**Usp30 knockout versus wild-type mouse cytotoxic T lymphocytes after 4.5 h anti-CD3 restimulation (rows 1–274 of 822)**

USP30 is a mitochondrial outer-membrane deubiquitinase that limits mitophagy, and CTLs lacking it lose most of their mitochondria. Effector CD8+ T cells from knockout and wild-type mice were maintained in IL-2. Both were then restimulated through the T-cell receptor on plate-bound anti-CD3 for 4.5 h before whole-cell proteomics.

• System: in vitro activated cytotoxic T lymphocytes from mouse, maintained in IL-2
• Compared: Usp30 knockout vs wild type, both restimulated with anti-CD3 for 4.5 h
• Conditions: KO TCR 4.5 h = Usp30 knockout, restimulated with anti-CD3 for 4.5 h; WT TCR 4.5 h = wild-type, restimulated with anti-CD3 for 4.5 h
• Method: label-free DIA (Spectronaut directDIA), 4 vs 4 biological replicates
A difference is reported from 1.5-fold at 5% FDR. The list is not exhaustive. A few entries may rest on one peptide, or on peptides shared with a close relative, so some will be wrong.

Of 6724 proteins tested, 134 were higher and 688 lower in “KO TCR 4.5 h” than in “WT TCR 4.5 h”.

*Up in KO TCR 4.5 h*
gene	factor
Nudt8	15×
Parp12	12×
Gzmf	5.7×
Ifit1	5.3×
Mettl14	5.1×
Ca2	4×
Gzmg	3.9×
Bbc3	3.8×
Mmadhc	3.8×
Gzmd	3.7×
Anxa3	3.4×
Psrc1	3.3×
Gzme	3.2×
Sqstm1	3.2×
Avil	3.1×
Slc4a2	3.1×
N4bp2l1	3×
Q80WR5	3×
Recql4	2.9×
Ctsg	2.9×
Nr4a1	2.9×
Plin2	2.8×
Tmem9	2.8×
Hmox1	2.7×
Zbtb7b	2.6×
Niban1	2.6×
Tor3a	2.6×
Wls	2.5×
Ormdl1	2.4×
Srxn1	2.4×
Itprip	2.4×
Ccdc82	2.3×
Plpp6	2.2×
Tmem35b	2.2×
Bloc1s5	2.1×
Tbc1d31	2.1×
Bscl2	2.1×
Cebpb	2.1×
Ephx1	2.1×
Ermn	2×
Slc6a9	2×
Bcl2l11	2×
Pip4p2	2×
Xpo4	2×
Snx20	1.9×
Tmem161a	1.9×
Alg6	1.9×
Phlda3	1.9×
Rfx5	1.9×
Slc35b3	1.9×
Gzmc	1.9×
Saysd1	1.9×
Abhd5	1.9×
Sphk2	1.9×
Gtse1	1.9×
Rmi2	1.9×
Slc39a11	1.9×
Soat2	1.9×
Gnpnat1	1.9×
Tasor	1.9×
Chchd10	1.9×
Mgmt	1.9×
Isg15	1.9×
Rrp36	1.8×
Cyb5r1	1.8×
Sdcbp2	1.8×
Pnpla2	1.8×
Tatdn1	1.8×
Atad2	1.8×
Slc7a3	1.8×
Dgat1	1.8×
Tmem147	1.8×
Uros	1.8×
Pigb	1.8×
Mbp	1.8×
Hmgcr	1.8×
Syne1	1.8×
Gramd2b	1.8×
Irs2	1.8×
Sesn2	1.7×
Slc43a3	1.7×
Asphd1	1.7×
Rbl2	1.7×
Aars1	1.7×
Psph	1.7×
Rchy1	1.7×
Tmx2	1.7×
Dennd2d	1.7×
Secisbp2l	1.7×
Sytl1	1.7×
Ercc5	1.7×
Eurl	1.6×
Alg3	1.6×
Bin2	1.6×
Tex2	1.6×
Wars1	1.6×
Aarsd1	1.6×
Snx15	1.6×
Cenpp	1.6×
Srpk1	1.6×
Derl2	1.6×
Abcb1a	1.6×
Adgre5	1.6×
Slc30a5	1.6×
Tigd2	1.6×
Ptpn3	1.6×
Dusp5	1.6×
Chchd2	1.6×
Gsto1	1.6×
Dpy19l1	1.6×
Derpc	1.6×
Ciz1	1.6×
Rad51c	1.6×
Setd6	1.6×
Kyat1	1.6×
Itga4	1.6×
Rnf121	1.6×
Crip2	1.6×
Dok1	1.6×
Vwa5a	1.6×
Tmem165	1.6×
Tspan13	1.5×
Ldhb	1.5×
Atn1	1.5×
Akr1a1	1.5×
Acad11	1.5×
Fgd3	1.5×
Rint1	1.5×
Ormdl2	1.5×
Mast3	1.5×
Dpagt1	1.5×
Cdk5rap2	1.5×

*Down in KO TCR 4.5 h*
symbol	factor
Mrpl51	27×
Fmc1	26×
Mtnd5	24×
Chchd1	24×
Acsf3	21×
Timm21	19×
Mrps12	14×
Mrpl34	13×
Sco2	13×
Chchd5	13×
Cisd3	12×
Chchd7	12×
Coq4	11×
Tmem176b	11×
Spg7	11×
Cmc2	10×
Opa3	10×
Pex13	9.4×
Atp5mc2/Atp5mc3/Atp5mc1	9.3×
Mrps11	9.3×
Higd1a	9.2×
Mrps21	9.2×
Chchd6	9×
Qrsl1	8.8×
Micos13	8.5×
Coq9	8.2×
Mtfr2	8×
Q8VE95	7.8×
Mrpl24	7.6×
mt-Nd3	7.6×
Vars2	7.5×
Ptcd2	7.4×
Mrpl41	7.4×
Ndufc2	7.3×
Mrps33	7.3×
Mrpl33	7.3×
Nubpl	7.2×
Endog	7.2×
Rdh13	6.9×
mt-Co3	6.8×
Gadd45gip1	6.7×
Pusl1	6.7×
Mrpl27	6.6×
Nipsnap3b	6.6×
Mrpl22	6.6×
Mtco1	6.5×
Fdx2	6.5×
Exog	6.4×
Mtco2	6.3×
Mrpl13	6.3×
Ccl3	6.3×
Mrpl30	6.2×
Mtif2	6.2×
Mmab	6.2×
Mrps15	6.1×
Cox6b1	6.1×
Odc1	6.1×
Tomm20	6.1×
Mrpl14	6.1×
Mrpl55	6.1×
Elapor1	6.1×
Fam162a	5.9×
Mrpl1	5.9×
Mrpl48	5.8×
Mrpl28	5.8×
Mrps35	5.8×
Mrps17	5.7×
Smim26	5.7×
Ndufaf5	5.7×
Hars2	5.7×
Cmc1	5.6×
Mrps24	5.6×
Cox6c	5.6×
Mix23	5.6×
Clybl	5.6×
Ndufb11	5.6×
Sdhb	5.5×
Bcs1l	5.5×
Pdp1	5.5×
Nadk2	5.5×
Ndufb3	5.5×
Yme1l1	5.5×
Gfer	5.5×
Ak4	5.4×
Mrpl23	5.4×
Ndufa7	5.4×
Ak2	5.3×
Tomm7	5.3×
Mrpl15	5.3×
Cox4i1	5.3×
Cox7b	5.3×
Timm29	5.3×
Trmt10c	5.2×
Mrpl58	5.2×
Atp5mj	5.2×
Clpx	5.2×
Timmdc1	5.2×
Uqcrh	5.2×
Tbc1d8b	5.2×
Mrpl9	5.2×
Sdhc	5.1×
Mrps34	5.1×
Rmdn1	5.1×
Mt-Cyb	5.1×
Atp5mk	5.1×
Mrps7	5.1×
Ndufa8	5×
Atp5me	5×
Ndufaf3	5×
Ndufb10	4.9×
Mrpl32	4.9×
Nt5dc2	4.9×
Chchd4	4.9×
Auh	4.9×
Mrps5	4.9×
Nipsnap1	4.9×
Atpaf2	4.9×
Mtnd4	4.9×
Isoc2a	4.8×
Pycr2	4.8×
Gcat	4.8×
Slc25a1	4.8×
Bnip3	4.7×
Timm17b	4.7×
Tmem160	4.7×
Letm1	4.7×
Dars2	4.7×
Ndufb5	4.7×
Pycr1	4.7×
Sdhaf2	4.7×
Usp30	4.7×
Cycs	4.7×
Mrpl49	4.6×

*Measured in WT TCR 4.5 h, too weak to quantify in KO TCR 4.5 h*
symbol	replicates_detected
Guf1	4/4
Mtatp6	4/4
Cdh1	4/4
Pxmp4	4/4
Isoc2b	4/4
R3hdm2	4/4
Malsu1	4/4
Ifi203	4/4
Tnfrsf11b	4/4

Mitochondrial ribosomal proteins, Coq4 and Coq9, respiratory-chain assembly factors and MICOS subunits dominate the decreases. Sqstm1 and several granzymes are higher in the knockout. The two genotypes come from separate mice, so minor non-mitochondrial changes may reflect background.